**Protein content of Mycobacterium tuberculosis H37Ra after five days in 7H9 broth (rows 1–255 of 2559)**

The attenuated Mycobacterium tuberculosis strain H37Ra was grown in Middlebrook 7H9 broth with OADC supplement and DMSO as a solvent control for five days. Whole-cell lysates were measured by label-free data-independent mass spectrometry, and peptides were matched to the reference proteome of the closely related H37Rv strain.

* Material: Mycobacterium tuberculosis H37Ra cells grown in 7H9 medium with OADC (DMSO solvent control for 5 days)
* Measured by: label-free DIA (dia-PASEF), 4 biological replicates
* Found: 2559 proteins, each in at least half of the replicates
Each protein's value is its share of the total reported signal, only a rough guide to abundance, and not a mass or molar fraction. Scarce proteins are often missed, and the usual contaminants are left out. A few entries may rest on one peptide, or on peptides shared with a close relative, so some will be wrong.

{"rank": 1, "gene": "groEL2", "protein name": "Chaperonin GroEL 2", "amount (ppm)": 12000}
{"rank": 2, "gene": "tuf", "protein name": "Elongation factor Tu", "amount (ppm)": 11000}
{"rank": 3, "gene": "fadA2", "protein name": "Probable acetyl-CoA acyltransferase FadA2 (3-ketoacyl-CoA thiolase) (Beta-ketothiolase)", "amount (ppm)": 9300}
{"rank": 4, "gene": "Rv2159c", "protein name": "Alkyl hydroperoxide reductase Rv2159c", "amount (ppm)": 9200}
{"rank": 5, "gene": "wag31", "protein name": "Cell wall synthesis protein Wag31", "amount (ppm)": 8900}
{"rank": 6, "gene": "Rv2623", "protein name": "Universal stress protein Rv2623", "amount (ppm)": 7800}
{"rank": 7, "gene": "etfA", "protein name": "Electron transfer flavoprotein subunit alpha", "amount (ppm)": 7800}
{"rank": 8, "gene": "lldD", "protein name": "Putative L-lactate dehydrogenase", "amount (ppm)": 7200}
{"rank": 9, "gene": "Rv2298", "protein name": "Uncharacterized oxidoreductase Rv2298", "amount (ppm)": 6900}
{"rank": 10, "gene": "Rv0730", "protein name": "DNA topoisomerase (ATP-hydrolyzing)", "amount (ppm)": 6500}
{"rank": 11, "gene": "mdh", "protein name": "Malate dehydrogenase", "amount (ppm)": 6100}
{"rank": 12, "gene": "ahcY", "protein name": "Adenosylhomocysteinase", "amount (ppm)": 6100}
{"rank": 13, "gene": "metE", "protein name": "5-methyltetrahydropteroyltriglutamate--homocysteine methyltransferase", "amount (ppm)": 5900}
{"rank": 14, "gene": "glcB", "protein name": "Malate synthase G", "amount (ppm)": 5400}
{"rank": 15, "gene": "fadB", "protein name": "3-hydroxyacyl-CoA dehydrogenase", "amount (ppm)": 4800}
{"rank": 16, "gene": "hspX", "protein name": "Alpha-crystallin", "amount (ppm)": 4800}
{"rank": 17, "gene": "groEL1", "protein name": "Chaperonin GroEL 1", "amount (ppm)": 4200}
{"rank": 18, "gene": "ilvC", "protein name": "Ketol-acid reductoisomerase (NADP(+))", "amount (ppm)": 4100}
{"rank": 19, "gene": "pks13", "protein name": "Polyketide synthase Pks13", "amount (ppm)": 3900}
{"rank": 20, "gene": "rpoA", "protein name": "DNA-directed RNA polymerase subunit alpha", "amount (ppm)": 3800}
{"rank": 21, "gene": "katG", "protein name": "Catalase-peroxidase", "amount (ppm)": 3700}
{"rank": 22, "gene": "dnaK", "protein name": "Chaperone protein DnaK", "amount (ppm)": 3600}
{"rank": 23, "gene": "hbhA", "protein name": "Heparin-binding hemagglutinin", "amount (ppm)": 3500}
{"rank": 24, "gene": "tesA", "protein name": "Thioesterase TesA", "amount (ppm)": 3500}
{"rank": 25, "gene": "acpM", "protein name": "Meromycolate extension acyl carrier protein", "amount (ppm)": 3400}
{"rank": 26, "gene": "htdY", "protein name": "3-hydroxyacyl-thioester dehydratase Y", "amount (ppm)": 3400}
{"rank": 27, "gene": "acg", "protein name": "Putative NAD(P)H nitroreductase acg", "amount (ppm)": 3400}
{"rank": 28, "gene": "fdxC", "protein name": "Ferredoxin", "amount (ppm)": 3400}
{"rank": 29, "gene": "accA3", "protein name": "Biotin-dependent acyl-coenzyme A carboxylase alpha3 subunit", "amount (ppm)": 3300}
{"rank": 30, "gene": "hupB", "protein name": "DNA-binding protein HupB", "amount (ppm)": 3200}
{"rank": 31, "gene": "glnA1", "protein name": "Glutamine synthetase", "amount (ppm)": 3200}
{"rank": 32, "gene": "fadD15", "protein name": "Long-chain-fatty-acid--CoA ligase FadD15", "amount (ppm)": 3200}
{"rank": 33, "gene": "dhmA1", "protein name": "Haloalkane dehalogenase 1", "amount (ppm)": 3100}
{"rank": 34, "gene": "rpmD", "protein name": "Large ribosomal subunit protein uL30", "amount (ppm)": 3000}
{"rank": 35, "gene": "pnp", "protein name": "Polyribonucleotide nucleotidyltransferase", "amount (ppm)": 3000}
{"rank": 36, "gene": "Rv1211", "protein name": "Conserved protein", "amount (ppm)": 3000}
{"rank": 37, "gene": "rho", "protein name": "Transcription termination factor Rho", "amount (ppm)": 2900}
{"rank": 38, "gene": "Rv3753c", "protein name": "Protein Rv3753c", "amount (ppm)": 2800}
{"rank": 39, "gene": "fadE10", "protein name": "Probable acyl-CoA dehydrogenase FadE10", "amount (ppm)": 2800}
{"rank": 40, "gene": "grpE", "protein name": "Protein GrpE", "amount (ppm)": 2800}
{"rank": 41, "gene": "rpsR1", "protein name": "Small ribosomal subunit protein bS18A", "amount (ppm)": 2700}
{"rank": 42, "gene": "Rv0088", "protein name": "Uncharacterized protein Rv0088", "amount (ppm)": 2700}
{"rank": 43, "gene": "rpsQ", "protein name": "Small ribosomal subunit protein uS17", "amount (ppm)": 2700}
{"rank": 44, "gene": "serA", "protein name": "D-3-phosphoglycerate dehydrogenase", "amount (ppm)": 2600}
{"rank": 45, "gene": "rplB", "protein name": "Large ribosomal subunit protein uL2", "amount (ppm)": 2600}
{"rank": 46, "gene": "atpA", "protein name": "ATP synthase subunit alpha", "amount (ppm)": 2600}
{"rank": 47, "gene": "rpsJ", "protein name": "Small ribosomal subunit protein uS10", "amount (ppm)": 2600}
{"rank": 48, "gene": "desA2", "protein name": "Putative acyl-[acyl-carrier-protein] desaturase DesA2", "amount (ppm)": 2500}
{"rank": 49, "gene": "Rv1636", "protein name": "Universal stress protein Rv1636", "amount (ppm)": 2500}
{"rank": 50, "gene": "atpG", "protein name": "ATP synthase gamma chain", "amount (ppm)": 2500}
{"rank": 51, "gene": "TB18.5", "protein name": "Conserved protein TB18.5", "amount (ppm)": 2500}
{"rank": 52, "gene": "Rv2005c", "protein name": "Universal stress protein Rv2005c", "amount (ppm)": 2500}
{"rank": 53, "gene": "Rv1488", "protein name": "Uncharacterized protein Rv1488", "amount (ppm)": 2500}
{"rank": 54, "gene": "rpsG", "protein name": "Small ribosomal subunit protein uS7", "amount (ppm)": 2400}
{"rank": 55, "gene": "eccA1", "protein name": "ESX-1 secretion system protein EccA1", "amount (ppm)": 2400}
{"rank": 56, "gene": "pgi", "protein name": "Glucose-6-phosphate isomerase", "amount (ppm)": 2400}
{"rank": 57, "gene": "folD", "protein name": "Bifunctional protein FolD", "amount (ppm)": 2400}
{"rank": 58, "gene": "lsr2", "protein name": "Nucleoid-associated protein Lsr2", "amount (ppm)": 2400}
{"rank": 59, "gene": "fhaA", "protein name": "FHA domain-containing protein FhaA", "amount (ppm)": 2300}
{"rank": 60, "gene": "egtB", "protein name": "Hercynine oxygenase", "amount (ppm)": 2300}
{"rank": 61, "gene": "Rv1771", "protein name": "L-gulono-1,4-lactone dehydrogenase", "amount (ppm)": 2300}
{"rank": 62, "gene": "sodB", "protein name": "Superoxide dismutase [Fe]", "amount (ppm)": 2300}
{"rank": 63, "gene": "eccA3", "protein name": "ESX-3 secretion system protein EccA3", "amount (ppm)": 2200}
{"rank": 64, "gene": "rpsH", "protein name": "Small ribosomal subunit protein uS8", "amount (ppm)": 2200}
{"rank": 65, "gene": "Rv0466", "protein name": "Conserved protein", "amount (ppm)": 2100}
{"rank": 66, "gene": "adhB", "protein name": "Alcohol dehydrogenase B", "amount (ppm)": 2100}
{"rank": 67, "gene": "groES", "protein name": "Co-chaperonin GroES", "amount (ppm)": 2100}
{"rank": 68, "gene": "esxO", "protein name": "ESAT-6-like protein EsxO", "amount (ppm)": 2100}
{"rank": 69, "gene": "rpsO", "protein name": "Small ribosomal subunit protein uS15", "amount (ppm)": 2100}
{"rank": 70, "gene": "pup", "protein name": "Prokaryotic ubiquitin-like protein Pup", "amount (ppm)": 2100}
{"rank": 71, "gene": "sucC", "protein name": "Succinate--CoA ligase [ADP-forming] subunit beta", "amount (ppm)": 2100}
{"rank": 72, "gene": "adhC", "protein name": "NADP-dependent alcohol dehydrogenase C", "amount (ppm)": 2000}
{"rank": 73, "gene": "cysA1", "protein name": "Putative thiosulfate sulfurtransferase", "amount (ppm)": 2000}
{"rank": 74, "gene": "pdxS", "protein name": "Pyridoxal 5'-phosphate synthase subunit PdxS", "amount (ppm)": 2000}
{"rank": 75, "gene": "rpsB", "protein name": "Small ribosomal subunit protein uS2", "amount (ppm)": 2000}
{"rank": 76, "gene": "rpoC", "protein name": "DNA-directed RNA polymerase subunit beta'", "amount (ppm)": 2000}
{"rank": 77, "gene": "Rv1125", "protein name": "WS_DGAT_C domain-containing protein", "amount (ppm)": 2000}
{"rank": 78, "gene": "korA", "protein name": "2-oxoglutarate oxidoreductase subunit KorA", "amount (ppm)": 1900}
{"rank": 79, "gene": "Rv3678c", "protein name": "Conserved protein", "amount (ppm)": 1900}
{"rank": 80, "gene": "fadD31", "protein name": "Probable acyl-CoA ligase FadD31 (Acyl-CoA synthetase) (Acyl-CoA synthase)", "amount (ppm)": 1900}
{"rank": 81, "gene": "fadD2", "protein name": "Probable fatty-acid-CoA ligase FadD2 (Fatty-acid-CoA synthetase) (Fatty-acid-CoA synthase)", "amount (ppm)": 1900}
{"rank": 82, "gene": "Rv2969c", "protein name": "Possible conserved membrane or secreted protein", "amount (ppm)": 1900}
{"rank": 83, "gene": "eccC3", "protein name": "ESX-3 secretion system protein EccC3", "amount (ppm)": 1800}
{"rank": 84, "gene": "mihF", "protein name": "Integration host factor", "amount (ppm)": 1800}
{"rank": 85, "gene": "Rv2345", "protein name": "UPF0603 protein Rv2345", "amount (ppm)": 1800}
{"rank": 86, "gene": "fadB2", "protein name": "3-hydroxybutyryl-CoA dehydrogenase", "amount (ppm)": 1800}
{"rank": 87, "gene": "Rv2520c", "protein name": "Possible conserved membrane protein", "amount (ppm)": 1800}
{"rank": 88, "gene": "Rv2563", "protein name": "Uncharacterized ABC transporter permease Rv2563", "amount (ppm)": 1800}
{"rank": 89, "gene": "ilvX", "protein name": "Putative acetolactate synthase large subunit IlvX", "amount (ppm)": 1800}
{"rank": 90, "gene": "echA6", "protein name": "Probable enoyl-CoA hydratase EchA6", "amount (ppm)": 1800}
{"rank": 91, "gene": "mhuD", "protein name": "Heme oxygenase (mycobilin-producing)", "amount (ppm)": 1800}
{"rank": 92, "gene": "Rv0831c", "protein name": "Conserved protein", "amount (ppm)": 1800}
{"rank": 93, "gene": "moxR1", "protein name": "Chaperone MoxR1", "amount (ppm)": 1800}
{"rank": 94, "gene": "tsf", "protein name": "Elongation factor Ts", "amount (ppm)": 1700}
{"rank": 95, "gene": "Rv2952", "protein name": "Phthiotriol/phenolphthiotriol dimycocerosates methyltransferase", "amount (ppm)": 1700}
{"rank": 96, "gene": "mce1B", "protein name": "Mce-family protein Mce1B", "amount (ppm)": 1700}
{"rank": 97, "gene": "Rv3716c", "protein name": "Nucleoid-associated protein Rv3716c", "amount (ppm)": 1700}
{"rank": 98, "gene": "trxA", "protein name": "Thioredoxin", "amount (ppm)": 1700}
{"rank": 99, "gene": "Rv1324", "protein name": "Uncharacterized protein Rv1324", "amount (ppm)": 1700}
{"rank": 100, "gene": "ctaD", "protein name": "Probable cytochrome c oxidase subunit 1", "amount (ppm)": 1700}
{"rank": 101, "gene": "prs", "protein name": "Ribose-phosphate pyrophosphokinase", "amount (ppm)": 1700}
{"rank": 102, "gene": "Rv2161c", "protein name": "Conserved protein", "amount (ppm)": 1700}
{"rank": 103, "gene": "Rv1865c", "protein name": "Probable short-chain type dehydrogenase", "amount (ppm)": 1700}
{"rank": 104, "gene": "rpmI", "protein name": "Large ribosomal subunit protein bL35", "amount (ppm)": 1700}
{"rank": 105, "gene": "gabD2", "protein name": "Putative succinate-semialdehyde dehydrogenase [NADP(+)] 2", "amount (ppm)": 1700}
{"rank": 106, "gene": "rpe", "protein name": "Ribulose-phosphate 3-epimerase", "amount (ppm)": 1700}
{"rank": 107, "gene": "atpD", "protein name": "ATP synthase subunit beta", "amount (ppm)": 1700}
{"rank": 108, "gene": "fas", "protein name": "Probable fatty acid synthase Fas (Fatty acid synthetase)", "amount (ppm)": 1700}
{"rank": 109, "gene": "Rv1996", "protein name": "Universal stress protein Rv1996", "amount (ppm)": 1700}
{"rank": 110, "gene": "Rv1544", "protein name": "Possible ketoacyl reductase", "amount (ppm)": 1600}
{"rank": 111, "gene": "korB", "protein name": "2-oxoglutarate oxidoreductase subunit KorB", "amount (ppm)": 1600}
{"rank": 112, "gene": "rplQ", "protein name": "Large ribosomal subunit protein bL17", "amount (ppm)": 1600}
{"rank": 113, "gene": "Rv3131", "protein name": "Putative NAD(P)H nitroreductase Rv3131", "amount (ppm)": 1600}
{"rank": 114, "gene": "sseA", "protein name": "Putative thiosulfate sulfurtransferase SseA", "amount (ppm)": 1600}
{"rank": 115, "gene": "fabG4", "protein name": "3-oxoacyl-[acyl-carrier-protein] reductase [NADH]", "amount (ppm)": 1600}
{"rank": 116, "gene": "tatA", "protein name": "Sec-independent protein translocase protein TatA", "amount (ppm)": 1600}
{"rank": 117, "gene": "clpB", "protein name": "Chaperone protein ClpB", "amount (ppm)": 1600}
{"rank": 118, "gene": "Rv2622", "protein name": "Possible methyltransferase (Methylase)", "amount (ppm)": 1600}
{"rank": 119, "gene": "fusA", "protein name": "Elongation factor G", "amount (ppm)": 1600}
{"rank": 120, "gene": "Rv1836c", "protein name": "Uncharacterized protein Rv1836c", "amount (ppm)": 1600}
{"rank": 121, "gene": "mmaA2", "protein name": "Cyclopropane mycolic acid synthase MmaA2", "amount (ppm)": 1600}
{"rank": 122, "gene": "Rv3091", "protein name": "Conserved protein", "amount (ppm)": 1600}
{"rank": 123, "gene": "fba", "protein name": "Fructose-bisphosphate aldolase", "amount (ppm)": 1500}
{"rank": 124, "gene": "rpsA", "protein name": "Small ribosomal subunit protein bS1", "amount (ppm)": 1500}
{"rank": 125, "gene": "asd", "protein name": "Aspartate-semialdehyde dehydrogenase", "amount (ppm)": 1500}
{"rank": 126, "gene": "rplT", "protein name": "Large ribosomal subunit protein bL20", "amount (ppm)": 1500}
{"rank": 127, "gene": "priA", "protein name": "Phosphoribosyl isomerase A", "amount (ppm)": 1500}
{"rank": 128, "gene": "hemL", "protein name": "Glutamate-1-semialdehyde 2,1-aminomutase", "amount (ppm)": 1500}
{"rank": 129, "gene": "eccE3", "protein name": "ESX-3 secretion system protein EccE3", "amount (ppm)": 1500}
{"rank": 130, "gene": "fadA4", "protein name": "Probable acetyl-CoA acetyltransferase", "amount (ppm)": 1500}
{"rank": 131, "gene": "Rv1543", "protein name": "Uncharacterized oxidoreductase Rv1543", "amount (ppm)": 1500}
{"rank": 132, "gene": "gltA2", "protein name": "Citrate synthase 1", "amount (ppm)": 1400}
{"rank": 133, "gene": "fadD8", "protein name": "Medium/long-chain-fatty-acid--CoA ligase FadD8", "amount (ppm)": 1400}
{"rank": 134, "gene": "Rv0439c", "protein name": "Probable dehydrogenase/reductase", "amount (ppm)": 1400}
{"rank": 135, "gene": "rplY", "protein name": "Large ribosomal subunit protein bL25", "amount (ppm)": 1400}
{"rank": 136, "gene": "desA1", "protein name": "Putative acyl-[acyl-carrier-protein] desaturase DesA1", "amount (ppm)": 1400}
{"rank": 137, "gene": "Rv2280", "protein name": "Uncharacterized FAD-linked oxidoreductase Rv2280", "amount (ppm)": 1400}
{"rank": 138, "gene": "Rv2054", "protein name": "Conserved protein", "amount (ppm)": 1400}
{"rank": 139, "gene": "Rv1106c", "protein name": "3 beta-hydroxysteroid dehydrogenase/Delta 5-->4-isomerase", "amount (ppm)": 1400}
{"rank": 140, "gene": "pckG", "protein name": "Phosphoenolpyruvate carboxykinase [GTP]", "amount (ppm)": 1400}
{"rank": 141, "gene": "glnA2", "protein name": "Glutamine synthetase", "amount (ppm)": 1400}
{"rank": 142, "gene": "hsaA", "protein name": "Flavin-dependent monooxygenase, oxygenase subunit HsaA", "amount (ppm)": 1400}
{"rank": 143, "gene": "rplE", "protein name": "Large ribosomal subunit protein uL5", "amount (ppm)": 1400}
{"rank": 144, "gene": "tig", "protein name": "Trigger factor", "amount (ppm)": 1400}
{"rank": 145, "gene": "pstS3", "protein name": "Phosphate-binding protein PstS 3", "amount (ppm)": 1400}
{"rank": 146, "gene": "rpmA", "protein name": "Large ribosomal subunit protein bL27", "amount (ppm)": 1400}
{"rank": 147, "gene": "Rv1261c", "protein name": "F420H(2)-dependent quinone reductase Rv1261c", "amount (ppm)": 1400}
{"rank": 148, "gene": "Rv1899c", "protein name": "Uncharacterized protein Rv1899c", "amount (ppm)": 1400}
{"rank": 149, "gene": "cysQ", "protein name": "3'-phosphoadenosine 5'-phosphate phosphatase", "amount (ppm)": 1300}
{"rank": 150, "gene": "esxB", "protein name": "ESAT-6-like protein EsxB", "amount (ppm)": 1300}
{"rank": 151, "gene": "dprE1", "protein name": "Decaprenylphosphoryl-beta-D-ribose oxidase", "amount (ppm)": 1300}
{"rank": 152, "gene": "iniA", "protein name": "Isoniazid-induced protein IniA", "amount (ppm)": 1300}
{"rank": 153, "gene": "crp", "protein name": "CRP-like cAMP-activated global transcriptional regulator", "amount (ppm)": 1300}
{"rank": 154, "gene": "Rv3400", "protein name": "Beta-phosphoglucomutase", "amount (ppm)": 1300}
{"rank": 155, "gene": "metK", "protein name": "S-adenosylmethionine synthase", "amount (ppm)": 1300}
{"rank": 156, "gene": "kasB", "protein name": "3-oxoacyl-[acyl-carrier-protein] synthase 2", "amount (ppm)": 1200}
{"rank": 157, "gene": "hrp1", "protein name": "Hypoxic response protein 1", "amount (ppm)": 1200}
{"rank": 158, "gene": "htpG", "protein name": "Chaperone protein HtpG", "amount (ppm)": 1200}
{"rank": 159, "gene": "Rv2971", "protein name": "Aldo-keto reductase Rv2971", "amount (ppm)": 1200}
{"rank": 160, "gene": "htdX", "protein name": "3-hydroxyacyl-thioester dehydratase X", "amount (ppm)": 1200}
{"rank": 161, "gene": "Rv1738", "protein name": "Uncharacterized protein Rv1738", "amount (ppm)": 1200}
{"rank": 162, "gene": "Rv3224", "protein name": "Possible iron-regulated short-chain dehydrogenase/reductase", "amount (ppm)": 1200}
{"rank": 163, "gene": "Rv0248c", "protein name": "Probable succinate dehydrogenase [iron-sulfur subunit] (Succinic dehydrogenase)", "amount (ppm)": 1200}
{"rank": 164, "gene": "Rv0042c", "protein name": "Possible transcriptional regulatory protein (Probably MarR-family)", "amount (ppm)": 1200}
{"rank": 165, "gene": "ppsE", "protein name": "Phenolphthiocerol/phthiocerol polyketide synthase subunit E", "amount (ppm)": 1200}
{"rank": 166, "gene": "dlaT", "protein name": "Dihydrolipoyllysine-residue acetyltransferase component of pyruvate dehydrogenase complex", "amount (ppm)": 1200}
{"rank": 167, "gene": "cspB", "protein name": "Probable cold shock-like protein B CspB", "amount (ppm)": 1200}
{"rank": 168, "gene": "echA20", "protein name": "(7aS)-7a-methyl-1,5-dioxo-2,3,5,6,7,7a-hexahydro-1H-indene-carboxyl-CoA hydrolase", "amount (ppm)": 1200}
{"rank": 169, "gene": "fadE23", "protein name": "Probable acyl-CoA dehydrogenase FadE23", "amount (ppm)": 1200}
{"rank": 170, "gene": "rpsE", "protein name": "Small ribosomal subunit protein uS5", "amount (ppm)": 1200}
{"rank": 171, "gene": "cysK1", "protein name": "O-acetylserine sulfhydrylase", "amount (ppm)": 1200}
{"rank": 172, "gene": "Rv0854", "protein name": "Conserved protein", "amount (ppm)": 1200}
{"rank": 173, "gene": "rplM", "protein name": "Large ribosomal subunit protein uL13", "amount (ppm)": 1200}
{"rank": 174, "gene": "guaB1", "protein name": "GMP reductase", "amount (ppm)": 1200}
{"rank": 175, "gene": "Rv1489", "protein name": "Conserved protein", "amount (ppm)": 1200}
{"rank": 176, "gene": "fadD10", "protein name": "Medium/long-chain-fatty-acid--[acyl-carrier-protein] ligase FadD10", "amount (ppm)": 1200}
{"rank": 177, "gene": "devR", "protein name": "DNA-binding transcriptional activator DevR/DosR", "amount (ppm)": 1200}
{"rank": 178, "gene": "kasA", "protein name": "3-oxoacyl-[acyl-carrier-protein] synthase 1", "amount (ppm)": 1200}
{"rank": 179, "gene": "rplL", "protein name": "Large ribosomal subunit protein bL12", "amount (ppm)": 1200}
{"rank": 180, "gene": "eccA5", "protein name": "ESX-5 secretion system protein EccA5", "amount (ppm)": 1200}
{"rank": 181, "gene": "hpf", "protein name": "Ribosome hibernation promotion factor", "amount (ppm)": 1200}
{"rank": 182, "gene": "Rv1667c", "protein name": "Probable second part of macrolide-transport ATP-binding protein ABC transporter", "amount (ppm)": 1200}
{"rank": 183, "gene": "accD4", "protein name": "Biotin-dependent long chain acyl-coenzyme A carboxylase beta4 subunit", "amount (ppm)": 1100}
{"rank": 184, "gene": "dnaJ1", "protein name": "Chaperone protein DnaJ 1", "amount (ppm)": 1100}
{"rank": 185, "gene": "rpoB", "protein name": "DNA-directed RNA polymerase subunit beta", "amount (ppm)": 1100}
{"rank": 186, "gene": "rplX", "protein name": "Large ribosomal subunit protein uL24", "amount (ppm)": 1100}
{"rank": 187, "gene": "pspA", "protein name": "PspA protein", "amount (ppm)": 1100}
{"rank": 188, "gene": "bfr", "protein name": "Bacterioferritin BfrA", "amount (ppm)": 1100}
{"rank": 189, "gene": "rplV", "protein name": "Large ribosomal subunit protein uL22", "amount (ppm)": 1100}
{"rank": 190, "gene": "ilvG", "protein name": "Acetolactate synthase large subunit IlvG", "amount (ppm)": 1100}
{"rank": 191, "gene": "atpC", "protein name": "ATP synthase epsilon chain", "amount (ppm)": 1100}
{"rank": 192, "gene": "pepA", "protein name": "Probable cytosol aminopeptidase", "amount (ppm)": 1100}
{"rank": 193, "gene": "pyk", "protein name": "Pyruvate kinase", "amount (ppm)": 1100}
{"rank": 194, "gene": "Rv2140c", "protein name": "UPF0098 protein Rv2140c", "amount (ppm)": 1100}
{"rank": 195, "gene": "hisB", "protein name": "Imidazoleglycerol-phosphate dehydratase", "amount (ppm)": 1100}
{"rank": 196, "gene": "secE2", "protein name": "Calcium dodecin", "amount (ppm)": 1100}
{"rank": 197, "gene": "glgP", "protein name": "Glycogen phosphorylase", "amount (ppm)": 1100}
{"rank": 198, "gene": "rplJ", "protein name": "Large ribosomal subunit protein uL10", "amount (ppm)": 1100}
{"rank": 199, "gene": "sugC", "protein name": "Trehalose import ATP-binding protein SugC", "amount (ppm)": 1100}
{"rank": 200, "gene": "aroG", "protein name": "Phospho-2-dehydro-3-deoxyheptonate aldolase AroG", "amount (ppm)": 1100}
{"rank": 201, "gene": "fadD7", "protein name": "Probable fatty-acid-CoA ligase FadD7 (Fatty-acid-CoA synthetase) (Fatty-acid-CoA synthase)", "amount (ppm)": 1100}
{"rank": 202, "gene": "Rv2219", "protein name": "Uncharacterized protein Rv2219", "amount (ppm)": 1100}
{"rank": 203, "gene": "espR", "protein name": "Nucleoid-associated protein EspR", "amount (ppm)": 1100}
{"rank": 204, "gene": "clpP2", "protein name": "ATP-dependent Clp protease proteolytic subunit 2", "amount (ppm)": 1100}
{"rank": 205, "gene": "pdtaR", "protein name": "Transcriptional regulatory protein PdtaR", "amount (ppm)": 1100}
{"rank": 206, "gene": "Rv3127", "protein name": "Uncharacterized protein Rv3127", "amount (ppm)": 1100}
{"rank": 207, "gene": "rpsD", "protein name": "Small ribosomal subunit protein uS4", "amount (ppm)": 1100}
{"rank": 208, "gene": "hns", "protein name": "Histone-like protein Rv3852", "amount (ppm)": 1100}
{"rank": 209, "gene": "umaA", "protein name": "S-adenosylmethionine-dependent methyltransferase UmaA", "amount (ppm)": 1100}
{"rank": 210, "gene": "ribH", "protein name": "6,7-dimethyl-8-ribityllumazine synthase", "amount (ppm)": 1100}
{"rank": 211, "gene": "pepQ", "protein name": "Probable cytoplasmic peptidase PepQ", "amount (ppm)": 1100}
{"rank": 212, "gene": "serC", "protein name": "Phosphoserine aminotransferase", "amount (ppm)": 1100}
{"rank": 213, "gene": "Rv1109c", "protein name": "Uncharacterized protein Rv1109c", "amount (ppm)": 1100}
{"rank": 214, "gene": "Rv3816c", "protein name": "Possible acyltransferase", "amount (ppm)": 1000}
{"rank": 215, "gene": "Rv3401", "protein name": "Uncharacterized glycosyl hydrolase Rv3401", "amount (ppm)": 1000}
{"rank": 216, "gene": "infB", "protein name": "Translation initiation factor IF-2", "amount (ppm)": 1000}
{"rank": 217, "gene": "fadE24", "protein name": "Probable acyl-CoA dehydrogenase FadE24", "amount (ppm)": 1000}
{"rank": 218, "gene": "prcB", "protein name": "Proteasome subunit beta", "amount (ppm)": 1000}
{"rank": 219, "gene": "gpsA2", "protein name": "Glycerol-3-phosphate dehydrogenase [NAD(P)+] 2", "amount (ppm)": 1000}
{"rank": 220, "gene": "Rv3807c", "protein name": "Decaprenylphosphoryl-5-phosphoribose phosphatase", "amount (ppm)": 1000}
{"rank": 221, "gene": "ask", "protein name": "Aspartokinase", "amount (ppm)": 1000}
{"rank": 222, "gene": "inhA", "protein name": "Enoyl-[acyl-carrier-protein] reductase [NADH]", "amount (ppm)": 1000}
{"rank": 223, "gene": "thrC", "protein name": "Threonine synthase", "amount (ppm)": 1000}
{"rank": 224, "gene": "Rv1513", "protein name": "Conserved protein", "amount (ppm)": 1000}
{"rank": 225, "gene": "Rv2302", "protein name": "Uncharacterized protein Rv2302", "amount (ppm)": 1000}
{"rank": 226, "gene": "secA2", "protein name": "Protein translocase subunit SecA 2", "amount (ppm)": 1000}
{"rank": 227, "gene": "echA3", "protein name": "Probable enoyl-CoA hydratase EchA3 (Enoyl hydrase) (Unsaturated acyl-CoA hydratase) (Crotonase)", "amount (ppm)": 1000}
{"rank": 228, "gene": "Rv3520c", "protein name": "Putative coenzyme F420-dependent oxidoreductase Rv3520c", "amount (ppm)": 1000}
{"rank": 229, "gene": "Rv2226", "protein name": "Uncharacterized protein Rv2226", "amount (ppm)": 1000}
{"rank": 230, "gene": "Rv1770", "protein name": "Conserved protein", "amount (ppm)": 1000}
{"rank": 231, "gene": "opcA", "protein name": "OXPP cycle protein OpcA", "amount (ppm)": 990}
{"rank": 232, "gene": "fadD32", "protein name": "Long-chain-fatty-acid--AMP ligase FadD32", "amount (ppm)": 970}
{"rank": 233, "gene": "ppa", "protein name": "Inorganic pyrophosphatase", "amount (ppm)": 970}
{"rank": 234, "gene": "Rv2627c", "protein name": "Uncharacterized protein Rv2627c", "amount (ppm)": 970}
{"rank": 235, "gene": "glyA1", "protein name": "Serine hydroxymethyltransferase 1", "amount (ppm)": 970}
{"rank": 236, "gene": "nuoB", "protein name": "NADH-quinone oxidoreductase subunit B", "amount (ppm)": 960}
{"rank": 237, "gene": "Rv2953", "protein name": "Trans-acting enoyl reductase", "amount (ppm)": 960}
{"rank": 238, "gene": "phoR", "protein name": "histidine kinase", "amount (ppm)": 960}
{"rank": 239, "gene": "Rv1144", "protein name": "Uncharacterized oxidoreductase Rv1144", "amount (ppm)": 960}
{"rank": 240, "gene": "adk", "protein name": "Adenylate kinase", "amount (ppm)": 950}
{"rank": 241, "gene": "Rv1871c", "protein name": "Conserved protein", "amount (ppm)": 950}
{"rank": 242, "gene": "kgd", "protein name": "Multifunctional 2-oxoglutarate metabolism enzyme", "amount (ppm)": 950}
{"rank": 243, "gene": "Rv0315", "protein name": "Possible beta-1,3-glucanase", "amount (ppm)": 940}
{"rank": 244, "gene": "mas", "protein name": "Probable multifunctional mycocerosic acid synthase membrane-associated Mas", "amount (ppm)": 940}
{"rank": 245, "gene": "rplO", "protein name": "Large ribosomal subunit protein uL15", "amount (ppm)": 930}
{"rank": 246, "gene": "hadB", "protein name": "(3R)-hydroxyacyl-ACP dehydratase subunit HadB", "amount (ppm)": 930}
{"rank": 247, "gene": "Rv3695", "protein name": "Possible conserved membrane protein", "amount (ppm)": 930}
{"rank": 248, "gene": "ilvD", "protein name": "Dihydroxy-acid dehydratase", "amount (ppm)": 920}
{"rank": 249, "gene": "bfrB", "protein name": "Bacterioferritin BfrB", "amount (ppm)": 920}
{"rank": 250, "gene": "mtcA1", "protein name": "Beta-carbonic anhydrase 1", "amount (ppm)": 920}
{"rank": 251, "gene": "ctaC", "protein name": "Cytochrome c oxidase subunit 2", "amount (ppm)": 920}
{"rank": 252, "gene": "acn", "protein name": "Aconitate hydratase A", "amount (ppm)": 920}
{"rank": 253, "gene": "ispG", "protein name": "4-hydroxy-3-methylbut-2-en-1-yl diphosphate synthase (flavodoxin)", "amount (ppm)": 910}
{"rank": 254, "gene": "aftC", "protein name": "Alpha-(1->3)-arabinofuranosyltransferase", "amount (ppm)": 910}
{"rank": 255, "gene": "frr", "protein name": "Ribosome-recycling factor", "amount (ppm)": 910}

Chaperonins, elongation factor Tu, lipid-metabolism enzymes and the mycolic acid synthesis machinery (Pks13, AcpM, AccA3) rank highly. Alpha-crystallin HspX and the universal stress protein Rv2623 are also prominent. Both belong to the DosR regulon, which is induced by low oxygen, as is common in dense cultures after several days.